## Chlorocebus sabaeus C1QBP (Complement C1q binding protein)

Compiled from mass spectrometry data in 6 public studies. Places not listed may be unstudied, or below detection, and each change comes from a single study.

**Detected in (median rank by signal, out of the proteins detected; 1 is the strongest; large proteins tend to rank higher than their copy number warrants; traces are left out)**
* COS-7 cells — #120 of 7900 (1 study)
* Vero E6 cells (Chlorocebus sabaeus with Severe acute respiratory syndrome coronavirus 2) — #390 of 1600 (5 studies, 170 to 2400)
* Vero E6 cells — #2700 of 6100 (1 study)